Sus scrofa Signal peptidase complex subunit 2 (SPCS2) [F1SUP2]

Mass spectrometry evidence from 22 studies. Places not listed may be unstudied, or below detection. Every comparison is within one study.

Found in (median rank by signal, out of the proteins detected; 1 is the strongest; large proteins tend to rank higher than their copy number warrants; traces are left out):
pancreas  rank 170 of 6500 (2 studies, 130 to 210)
anterior pituitary cells  rank 360 of 6400 (1 study)
ileum  rank 420 of 3300 (1 study)
liver  rank 650 of 5600 (1 study)
stomach fundus  rank 430 of 2400 (1 study)
granulosa cells  rank 560 of 3700 (2 studies, 370 to 760)
pituitary gland  rank 1200 of 6400 (1 study)
duodenum  rank 890 of 3500 (1 study)
endometrium  rank 1100 of 5100 (1 study)
lung  rank 1200 of 6100 (1 study)
breast  rank 760 of 2200 (1 study)
pancreatic ductal organoids  rank 1600 of 8300 (1 study)
jejunum  rank 1000 of 3500 (1 study)
cecum  rank 1100 of 3500 (1 study)
longissimus dorsi muscle  rank 1300 of 5100 (1 study)
IPEC-J2 cells (Sus scrofa with Salmonella enterica)  rank 830 of 2100 (1 study)
IPEC-J2 cells  rank 840 of 2000 (1 study)
sperm  rank 760 of 1700 (1 study)
distal colon  rank 1200 of 3200 (1 study)
proximal colon  rank 1200 of 3500 (1 study)
lung  rank 1500 of 4600 (1 study)
kidney  rank 1400 of 3300 (1 study)
peripheral blood mononuclear cells  rank 1400 of 2800 (1 study)
airway leukocytes  rank 1300 of 2400 (1 study)
sperm  rank 1200 of 1800 (1 study)
lung upper lobe  rank 1800 of 2900 (1 study)
lung lower lobe  rank 2000 of 3200 (1 study)

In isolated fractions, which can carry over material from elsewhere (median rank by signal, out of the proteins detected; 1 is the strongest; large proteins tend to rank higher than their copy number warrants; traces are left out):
gastric parietal cells, stimulation-associated vesicles  rank 650 of 2400 (1 study)

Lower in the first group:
6 months vs 0 months old, large-body Lijiang pigs, in longissimus dorsi muscle of large-body Lijiang pigs: 1.6x (n=3)